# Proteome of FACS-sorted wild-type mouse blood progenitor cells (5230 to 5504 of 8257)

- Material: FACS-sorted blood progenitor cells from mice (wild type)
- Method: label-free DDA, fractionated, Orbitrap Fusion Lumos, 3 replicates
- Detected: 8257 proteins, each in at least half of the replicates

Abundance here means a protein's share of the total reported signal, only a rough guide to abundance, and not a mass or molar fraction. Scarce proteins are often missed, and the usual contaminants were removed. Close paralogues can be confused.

| gene | description | amount (ppm) | detected in |
| --- | --- | --- | --- |
| Tti2 | TELO2-interacting protein 2 | 8.8 | 3/3 |
| Gen1 | Flap endonuclease GEN homolog 1 | 8.8 | 3/3 |
| Ccdc137 | Coiled-coil domain-containing protein 137 | 8.8 | 3/3 |
| Rab4b | Ras-related protein Rab-4B | 8.8 | 3/3 |
| Cyb5r1 | NADH-cytochrome b5 reductase 1 | 8.8 | 3/3 |
| Fcf1 | rRNA-processing protein FCF1 homolog | 8.8 | 3/3 |
| Parl | Presenilin-associated rhomboid-like protein, mitochondrial | 8.8 | 3/3 |
| Zkscan1 | Zinc finger protein with KRAB and SCAN domains 1 | 8.8 | 3/3 |
| Abcb8 | Mitochondrial potassium channel ATP-binding subunit | 8.8 | 3/3 |
| Abcc4 | ATP-binding cassette sub-family C member 4 | 8.8 | 3/3 |
| RO60 | RNA-binding protein Ro60 | 8.8 | 3/3 |
| Wdr62 | WD repeat-containing protein 62 | 8.7 | 3/3 |
| Wdfy2 | WD repeat and FYVE domain-containing protein 2 | 8.7 | 3/3 |
| Zer1 | Protein zer-1 homolog | 8.7 | 3/3 |
| Kdm4a | Lysine-specific demethylase 4A | 8.7 | 3/3 |
| Kdm1b | Lysine-specific histone demethylase 1B | 8.7 | 3/3 |
| Pafah2 | Platelet-activating factor acetylhydrolase 2, cytoplasmic | 8.7 | 3/3 |
| Numb | Protein numb homolog | 8.7 | 3/3 |
| Camsap1 | Calmodulin-regulated spectrin-associated protein 1 | 8.7 | 3/3 |
| Nxt1 | NTF2-related export protein 1 | 8.7 | 3/3 |
| Q80X32 | UPF0461 protein C5orf24 homolog | 8.7 | 3/3 |
| Plod1 | Procollagen-lysine,2-oxoglutarate 5-dioxygenase 1 | 8.7 | 3/3 |
| Wdr83 | WD repeat domain-containing protein 83 | 8.7 | 3/3 |
| Flcn | Folliculin | 8.7 | 3/3 |
| Gorasp1 | Golgi reassembly-stacking protein 1 | 8.7 | 3/3 |
| Tspan14 | Tetraspanin-14 | 8.7 | 3/3 |
| Cdc42bpg | Serine/threonine-protein kinase MRCK gamma | 8.7 | 3/3 |
| Prss3b | trypsin | 8.7 | 3/3 |
| Cebpg | CCAAT/enhancer-binding protein gamma | 8.7 | 3/3 |
| Zcchc9 | Zinc finger CCHC domain-containing protein 9 | 8.7 | 3/3 |
| Rgcc | Regulator of cell cycle RGCC | 8.7 | 3/3 |
| Kctd10 | BTB/POZ domain-containing adapter for CUL3-mediated RhoA degradation protein 3 | 8.7 | 3/3 |
| Pik3cb | Phosphatidylinositol 4,5-bisphosphate 3-kinase catalytic subunit beta isoform | 8.7 | 3/3 |
| Tor3a | Torsin-3A | 8.7 | 3/3 |
| Macroh2a2 | Core histone macro-H2A.2 | 8.6 | 3/3 |
| Glcci1 | Glucocorticoid-induced transcript 1 protein | 8.6 | 3/3 |
| Entpd6 | Ectonucleoside triphosphate diphosphohydrolase 6 | 8.6 | 3/3 |
| Rabl2 | Rab-like protein 2A | 8.6 | 3/3 |
| Proser1 | Proline and serine-rich protein 1 | 8.6 | 3/3 |
| Hemk2 | Methyltransferase HEMK2 | 8.6 | 3/3 |
| Pggt1b | Geranylgeranyl transferase type-1 subunit beta | 8.6 | 3/3 |
| Armh3 | Armadillo-like helical domain-containing protein 3 | 8.6 | 3/3 |
| Gtf2h3 | General transcription factor IIH subunit 3 | 8.6 | 3/3 |
| Pde3b | cGMP-inhibited 3',5'-cyclic phosphodiesterase 3B | 8.6 | 3/3 |
| Mvb12b | Multivesicular body subunit 12B | 8.6 | 3/3 |
| Tango6 | Transport and Golgi organization protein 6 homolog | 8.6 | 3/3 |
| Zbtb16 | Zinc finger and BTB domain containing 16 | 8.6 | 3/3 |
| Anpep | Aminopeptidase N | 8.6 | 3/3 |
| Arhgap5 | Rho GTPase-activating protein 5 | 8.6 | 3/3 |
| Tnrc6c | Trinucleotide repeat-containing gene 6C protein | 8.6 | 3/3 |
| Vti1a | Vesicle transport through interaction with t-SNAREs homolog 1A | 8.6 | 3/3 |
| Cdc37l1 | Hsp90 co-chaperone Cdc37-like 1 | 8.6 | 3/3 |
| Recql4 | ATP-dependent DNA helicase Q4 | 8.6 | 3/3 |
| Gkap1 | G kinase-anchoring protein 1 | 8.5 | 3/3 |
| Atf1 | Cyclic AMP-dependent transcription factor ATF-1 | 8.5 | 3/3 |
| Mtbp | Mdm2-binding protein | 8.5 | 3/3 |
| Tbp/Tbpl2 | TATA-box-binding protein | 8.5 | 3/3 |
| Kifc1 | Kinesin-like protein KIFC1 | 8.5 | 3/3 |
| Uxs1 | UDP-glucuronic acid decarboxylase 1 | 8.5 | 3/3 |
| Prmt6 | Protein arginine N-methyltransferase 6 | 8.5 | 3/3 |
| Tango2 | Transport and Golgi organization 2 homolog | 8.5 | 3/3 |
| Lgals8 | Galectin-8 | 8.5 | 3/3 |
| Pfkfb4 | 6-phosphofructo-2-kinase/fructose-2,6-bisphosphatase 4 | 8.5 | 3/3 |
| Rpp14 | Ribonuclease P protein subunit p14 | 8.5 | 3/3 |
| Mlycd | Malonyl-CoA decarboxylase, mitochondrial | 8.5 | 3/3 |
| Ydjc | Carbohydrate deacetylase | 8.5 | 3/3 |
| Ccdc18 | Coiled-coil domain-containing protein 18 | 8.4 | 3/3 |
| Tsen15 | tRNA-splicing endonuclease subunit Sen15 | 8.4 | 3/3 |
| Foxk2 | Forkhead box protein K2 | 8.4 | 3/3 |
| Selenos | Selenoprotein S | 8.4 | 3/3 |
| Nhsl2 | NHS-like protein 2 | 8.4 | 3/3 |
| Lrrcc1 | Leucine-rich repeat and coiled-coil domain-containing protein 1 | 8.4 | 3/3 |
| Surf1 | Surfeit locus protein 1 | 8.4 | 3/3 |
| Tram1 | Translocating chain-associated membrane protein 1 | 8.4 | 3/3 |
| Golga7 | Golgin subfamily A member 7 | 8.4 | 3/3 |
| Stx8 | Syntaxin-8 | 8.4 | 3/3 |
| Mettl14 | N(6)-adenosine-methyltransferase non-catalytic subunit METTL14 | 8.4 | 3/3 |
| Sdhaf4 | Succinate dehydrogenase assembly factor 4, mitochondrial | 8.4 | 3/3 |
| R3hdm1 | R3hdm1 protein | 8.3 | 3/3 |
| Adnp2 | Activity-dependent neuroprotector homeobox protein 2 | 8.3 | 3/3 |
| Hdac4 | Histone deacetylase 4 | 8.3 | 3/3 |
| Nudt16 | U8 snoRNA-decapping enzyme | 8.3 | 3/3 |
| Ube2h | Ubiquitin-conjugating enzyme E2 H | 8.3 | 3/3 |
| Mettl17 | Ribosome assembly protein METTL17, mitochondrial | 8.3 | 3/3 |
| Arl2bp | ADP-ribosylation factor-like protein 2-binding protein | 8.3 | 3/3 |
| Brsk1 | Serine/threonine-protein kinase BRSK1 | 8.3 | 2/3 |
| Hmgxb4 | High mobility group protein 2-like 1 | 8.3 | 3/3 |
| Ercc6 | DNA excision repair protein ERCC-6 | 8.3 | 3/3 |
| Khk | Ketohexokinase | 8.3 | 3/3 |
| Ptgr3 | Prostaglandin reductase-3 | 8.3 | 3/3 |
| Ttc3 | E3 ubiquitin-protein ligase TTC3 | 8.3 | 3/3 |
| Pnpla7 | Patatin-like phospholipase domain-containing protein 7 | 8.3 | 3/3 |
| Dock5 | Dedicator of cytokinesis protein 5 | 8.3 | 3/3 |
| Ptcd1 | Pentatricopeptide repeat-containing protein 1, mitochondrial | 8.3 | 3/3 |
| Impact | Protein IMPACT | 8.2 | 3/3 |
| Trp53rka | non-specific serine/threonine protein kinase | 8.2 | 3/3 |
| Ralgps2 | Ras-specific guanine nucleotide-releasing factor RalGPS2 | 8.2 | 3/3 |
| Map4k5 | Mitogen-activated protein kinase kinase kinase kinase 5 | 8.2 | 3/3 |
| Nipsnap3b | Protein NipSnap homolog 3B | 8.2 | 3/3 |
| Naa20 | N-alpha-acetyltransferase 20 | 8.2 | 3/3 |
| Casz1 | Zinc finger protein castor homolog 1 | 8.2 | 3/3 |
| Fam118b | Protein FAM118B | 8.2 | 3/3 |
| Scarb1 | Scavenger receptor class B member 1 | 8.2 | 3/3 |
| Snx15 | Sorting nexin-15 | 8.2 | 3/3 |
| Irgq | Immunity-related GTPase family Q protein | 8.2 | 3/3 |
| Lrrc57 | Leucine-rich repeat-containing protein 57 | 8.2 | 3/3 |
| Mllt1 | Btk-PH-domain binding protein | 8.2 | 3/3 |
| Dcp1b | mRNA-decapping enzyme 1B | 8.2 | 3/3 |
| Foxp4 | Forkhead box protein P4 | 8.1 | 3/3 |
| Slc12a6 | Solute carrier family 12 member 6 | 8.1 | 3/3 |
| Rest | RE1-silencing transcription factor | 8.1 | 3/3 |
| Trim21 | E3 ubiquitin-protein ligase TRIM21 | 8.1 | 3/3 |
| Cfap418 | Cilia- and flagella-associated protein 418 | 8.1 | 3/3 |
| Mgat1 | Alpha-1,3-mannosyl-glycoprotein 2-beta-N-acetylglucosaminyltransferase | 8.1 | 3/3 |
| Ncoa7 | Nuclear receptor coactivator 7 | 8.1 | 3/3 |
| 2700097O09Rik | RIKEN cDNA 2700097O09 gene | 8.1 | 3/3 |
| Slc12a9 | Solute carrier family 12 member 9 | 8.1 | 3/3 |
| Ino80c | INO80 complex subunit C | 8.1 | 3/3 |
| Mfsd10 | Major facilitator superfamily domain-containing protein 10 | 8.1 | 3/3 |
| Sirt6 | NAD-dependent protein deacylase sirtuin-6 | 8.1 | 3/3 |
| Znf668 | Zinc finger protein 668 | 8.1 | 3/3 |
| Rpain | RPA-interacting protein | 8.1 | 3/3 |
| Zmym1 | Zinc finger, MYM domain containing 1 | 8.1 | 3/3 |
| Piezo1 | Piezo-type mechanosensitive ion channel component 1 | 8 | 3/3 |
| Pithd1 | PITH domain-containing protein 1 | 8 | 3/3 |
| Slc39a6 | Zinc transporter ZIP6 | 8 | 3/3 |
| Epc2 | Enhancer of polycomb homolog 2 | 8 | 3/3 |
| Mapk7 | Mitogen-activated protein kinase 7 | 8 | 3/3 |
| Plekha5 | Pleckstrin homology domain containing, family A member 5 | 8 | 3/3 |
| Fndc3b | Fibronectin type III domain-containing protein 3B | 8 | 3/3 |
| Auh | Methylglutaconyl-CoA hydratase, mitochondrial | 8 | 3/3 |
| Nkiras2 | NF-kappa-B inhibitor-interacting Ras-like protein 2 | 8 | 3/3 |
| Zfp84 | Zinc finger protein 84 | 8 | 3/3 |
| Ferry3 | FERRY endosomal RAB5 effector complex subunit 3 | 8 | 3/3 |
| Gtf2a1 | Transcription initiation factor IIA subunit 1 | 8 | 3/3 |
| Trappc2l | Trafficking protein particle complex subunit 2-like protein | 8 | 3/3 |
| Abcd2 | ATP-binding cassette sub-family D member 2 | 8 | 3/3 |
| Abhd12 | Lysophosphatidylserine lipase ABHD12 | 8 | 3/3 |
| Bcl7b | B-cell CLL/lymphoma 7 protein family member B | 8 | 3/3 |
| Gon7 | EKC/KEOPS complex subunit GON7 | 8 | 3/3 |
| Irf2 | Interferon regulatory factor 2 | 8 | 3/3 |
| Dnmbp | Dynamin-binding protein | 7.9 | 3/3 |
| Rwdd2b | RWD domain-containing protein 2B | 7.9 | 3/3 |
| Cdt1 | DNA replication factor Cdt1 | 7.9 | 3/3 |
| Pank1 | Pantothenate kinase 1 | 7.9 | 3/3 |
| Cep41 | Centrosomal protein of 41 kDa | 7.9 | 3/3 |
| Hmces | Abasic site processing protein HMCES | 7.9 | 3/3 |
| Nfkbib | NF-kappa-B inhibitor beta | 7.9 | 3/3 |
| Glipr2 | Golgi-associated plant pathogenesis-related protein 1 | 7.9 | 3/3 |
| Mknk1 | MAP kinase-interacting serine/threonine-protein kinase 1 | 7.9 | 3/3 |
| Serpinb6b | NK13 | 7.9 | 3/3 |
| Gstcd | Glutathione S-transferase C-terminal domain-containing protein | 7.9 | 3/3 |
| Plxnc1 | Plexin-C1 | 7.9 | 3/3 |
| Ifitm3 | Interferon-induced transmembrane protein 3 | 7.9 | 3/3 |
| Tceanc2 | Transcription elongation factor A N-terminal and central domain-containing protein 2 | 7.9 | 3/3 |
| Kat2a | Histone acetyltransferase KAT2A | 7.9 | 3/3 |
| Ppp1r37 | Protein phosphatase 1 regulatory subunit 37 | 7.9 | 3/3 |
| Zbtb38 | Zinc finger and BTB domain-containing protein 38 | 7.9 | 3/3 |
| Ear1 | Eosinophil cationic protein 1 | 7.9 | 3/3 |
| Dipk2a | Divergent protein kinase domain 2A | 7.9 | 3/3 |
| Caap1 | Caspase activity and apoptosis inhibitor 1 | 7.8 | 3/3 |
| Phf12 | PHD finger protein 12 | 7.8 | 3/3 |
| Hax1 | HCLS1-associated protein X-1 | 7.8 | 3/3 |
| Q8BGC1 | UPF0489 protein C5orf22 homolog | 7.8 | 3/3 |
| Glipr1 | Glioma pathogenesis-related protein 1 | 7.8 | 3/3 |
| Znf574 | Zinc finger protein 574 | 7.8 | 3/3 |
| Gimap4 | GTPase IMAP family member 4 | 7.8 | 3/3 |
| Dhx32 | Putative pre-mRNA-splicing factor ATP-dependent RNA helicase DHX32 | 7.8 | 3/3 |
| Mt2 | Metallothionein-2 | 7.8 | 3/3 |
| Crtap | Cartilage-associated protein | 7.8 | 3/3 |
| Sumf1 | Formylglycine-generating enzyme | 7.8 | 3/3 |
| Usf2 | Upstream stimulatory factor 2 | 7.8 | 3/3 |
| Akap8l | A-kinase anchor protein 8-like | 7.8 | 3/3 |
| Supt20h | Transcription factor SPT20 homolog | 7.8 | 3/3 |
| Plscr1 | Phospholipid scramblase 1 | 7.8 | 3/3 |
| Egln1 | Egl nine homolog 1 | 7.7 | 3/3 |
| Stambpl1 | AMSH-like protease | 7.7 | 3/3 |
| Cop1 | E3 ubiquitin-protein ligase COP1 | 7.7 | 3/3 |
| Faap100 | Fanconi anemia core complex-associated protein 100 | 7.7 | 3/3 |
| Hdac8 | Histone deacetylase 8 | 7.7 | 3/3 |
| Ino80b | INO80 complex subunit B | 7.7 | 3/3 |
| Kif13a | Kinesin-like protein | 7.7 | 3/3 |
| Tbc1d25 | TBC1 domain family member 25 | 7.7 | 3/3 |
| Gtpbp10 | GTP-binding protein 10 | 7.7 | 3/3 |
| Cds2 | Phosphatidate cytidylyltransferase 2 | 7.7 | 3/3 |
| Nopchap1 | NOP protein chaperone 1 | 7.7 | 3/3 |
| Atp2c1 | Calcium-transporting ATPase type 2C member 1 | 7.7 | 3/3 |
| Mroh1 | Maestro heat-like repeat-containing protein family member 1 | 7.7 | 3/3 |
| Glrx2 | Glutaredoxin-2, mitochondrial | 7.7 | 3/3 |
| Zfand1 | AN1-type zinc finger protein 1 | 7.7 | 3/3 |
| Washc3 | WASH complex subunit 3 | 7.6 | 3/3 |
| Smug1 | Single-strand selective monofunctional uracil DNA glycosylase | 7.6 | 3/3 |
| Irak1 | Interleukin-1 receptor-associated kinase 1 | 7.6 | 3/3 |
| Phkg2 | Phosphorylase b kinase gamma catalytic chain, liver/testis isoform | 7.6 | 3/3 |
| Slc7a6 | Y+L amino acid transporter 2 | 7.6 | 3/3 |
| Msl2 | E3 ubiquitin-protein ligase MSL2 | 7.6 | 3/3 |
| Stat4 | Signal transducer and activator of transcription 4 | 7.6 | 3/3 |
| Chfr | E3 ubiquitin-protein ligase CHFR | 7.6 | 3/3 |
| Trabd | TraB domain-containing protein | 7.6 | 3/3 |
| Prkd3 | Serine/threonine-protein kinase D3 | 7.6 | 3/3 |
| Tns1 | Tensin-1 | 7.6 | 3/3 |
| R3hcc1l | Coiled-coil domain-containing protein R3HCC1L | 7.6 | 3/3 |
| Dmac2 | Distal membrane-arm assembly complex protein 2 | 7.6 | 3/3 |
| Phf21a | PHD finger protein 21A | 7.6 | 3/3 |
| Ska3 | SKA complex subunit 3 | 7.6 | 3/3 |
| Wdfy3 | WD repeat and FYVE domain-containing protein 3 | 7.6 | 3/3 |
| Rmi1 | RecQ-mediated genome instability protein 1 | 7.6 | 3/3 |
| D17H6S56E-5 | DNA segment, Chr 17, human D6S56E 5 | 7.6 | 3/3 |
| Taf11 | Transcription initiation factor TFIID subunit 11 | 7.6 | 3/3 |
| Rbmx | RNA-binding motif protein, X chromosome | 7.6 | 3/3 |
| Retreg2 | Reticulophagy regulator 2 | 7.6 | 3/3 |
| Ero1b | ERO1-like protein beta | 7.6 | 3/3 |
| Zbed4 | Zinc finger BED domain-containing protein 4 | 7.6 | 3/3 |
| Bak1 | Bcl-2 homologous antagonist/killer | 7.6 | 3/3 |
| Slc30a5 | Proton-coupled zinc antiporter SLC30A5 | 7.5 | 3/3 |
| Stk11 | Serine/threonine-protein kinase STK11 | 7.5 | 3/3 |
| Orc5 | Origin recognition complex subunit 5 | 7.5 | 3/3 |
| Ralgapb | Ral GTPase-activating protein subunit beta | 7.5 | 3/3 |
| Arfip2 | Arfaptin-2 | 7.5 | 3/3 |
| Abcb10 | ATP-binding cassette sub-family B member 10, mitochondrial | 7.5 | 3/3 |
| Mzt1 | Mitotic-spindle organizing protein 1 | 7.5 | 3/3 |
| Nrgn | Neurogranin | 7.5 | 3/3 |
| Pcbp4 | Poly(rC)-binding protein 4 | 7.5 | 3/3 |
| Samd1 | Sterile alpha motif domain-containing protein 1 | 7.5 | 3/3 |
| Eif2s3y | Eukaryotic translation initiation factor 2 subunit 3, Y-linked | 7.5 | 3/3 |
| Ift20 | Intraflagellar transport protein 20 homolog | 7.5 | 3/3 |
| Pdpr | Pyruvate dehydrogenase phosphatase regulatory subunit, mitochondrial | 7.5 | 3/3 |
| Kras | GTPase KRas | 7.5 | 3/3 |
| Coq7 | NADPH-dependent 3-demethoxyubiquinone 3-hydroxylase, mitochondrial | 7.5 | 3/3 |
| Nherf2 | Na(+)/H(+) exchange regulatory cofactor NHE-RF2 | 7.5 | 3/3 |
| Cep83 | Centrosomal protein of 83 kDa | 7.4 | 3/3 |
| Gm14399 | Predicted gene 14399 | 7.4 | 3/3 |
| Cyria | CYFIP-related Rac1 interactor A | 7.4 | 3/3 |
| Fam210a | Protein FAM210A | 7.4 | 3/3 |
| Alkbh3 | Alpha-ketoglutarate-dependent dioxygenase alkB homolog 3 | 7.4 | 3/3 |
| Cobll1 | Cordon-bleu protein-like 1 | 7.4 | 3/3 |
| Supt3 | SPT3, SAGA and STAGA complex component | 7.4 | 3/3 |
| Lsm10 | U7 snRNA-associated Sm-like protein LSm10 | 7.4 | 3/3 |
| Siglec5 | Sialic acid-binding Ig-like lectin 5 | 7.4 | 3/3 |
| Arl6ip6 | ADP-ribosylation factor-like protein 6-interacting protein 6 | 7.4 | 3/3 |
| Wars2 | Tryptophan--tRNA ligase, mitochondrial | 7.4 | 3/3 |
| Lrp1 | Prolow-density lipoprotein receptor-related protein 1 | 7.4 | 3/3 |
| Zfp362 | Zinc finger protein 362 | 7.4 | 3/3 |
| Map3k3 | Mitogen-activated protein kinase kinase kinase 3 | 7.4 | 3/3 |
| Crat | Carnitine O-acetyltransferase | 7.4 | 3/3 |
| Pc | Pyruvate carboxylase, mitochondrial | 7.4 | 3/3 |
| Bcl7c | B cell CLL/lymphoma 7C | 7.4 | 3/3 |
| Itpkb | Kinase | 7.4 | 3/3 |
| Timm22 | Mitochondrial import inner membrane translocase subunit Tim22 | 7.4 | 3/3 |
| Ptar1 | Protein prenyltransferase alpha subunit repeat containing 1 | 7.4 | 3/3 |
| Fez2 | Fasciculation and elongation protein zeta-2 | 7.4 | 3/3 |
| Rex1bd | Required for excision 1-B domain-containing protein | 7.4 | 3/3 |
| Q91WD4 | UPF0415 protein C7orf25 homolog | 7.3 | 3/3 |
| Polr1h | DNA-directed RNA polymerase I subunit RPA12 | 7.3 | 3/3 |
| Ticrr | Treslin | 7.3 | 3/3 |
| App | Amyloid-beta precursor protein | 7.3 | 3/3 |
| Otud5 | OTU domain-containing protein 5 | 7.3 | 3/3 |
| Rps6kb2 | Ribosomal protein S6 kinase beta-2 | 7.3 | 3/3 |
| Deptor | DEP domain-containing mTOR-interacting protein | 7.3 | 3/3 |
| Ankrd54 | Ankyrin repeat domain-containing protein 54 | 7.3 | 3/3 |
| Adat2 | tRNA-specific adenosine deaminase 2 | 7.3 | 3/3 |
| Znf48 | Zinc finger protein 48 | 7.3 | 3/3 |
| Gpaa1 | GPI-anchor transamidase component GPAA1 | 7.3 | 3/3 |
| Tenm3 | Teneurin-3 | 7.3 | 3/3 |
| Zcchc17 | Zinc finger CCHC domain-containing protein 17 | 7.3 | 3/3 |
| Cox7a2l | Cytochrome c oxidase subunit 7A2-like, mitochondrial | 7.3 | 3/3 |
| Scpep1 | Retinoid-inducible serine carboxypeptidase | 7.3 | 3/3 |
| Cenpo | Centromere protein O | 7.2 | 3/3 |
| Jagn1 | Protein jagunal homolog 1 | 7.2 | 3/3 |
| Ap4b1 | AP-4 complex subunit beta-1 | 7.2 | 3/3 |
| Rasa2 | Ras GTPase-activating protein 2 | 7.2 | 3/3 |
| F8TZM2 | Polyprotein | 7.2 | 3/3 |
| Q5XFZ0 | UPF0711 protein C18orf21 homolog | 7.2 | 3/3 |
| Alms1 | Centrosome-associated protein ALMS1 | 7.2 | 3/3 |
| Csgalnact2 | Chondroitin sulfate N-acetylgalactosaminyltransferase 2 | 7.2 | 3/3 |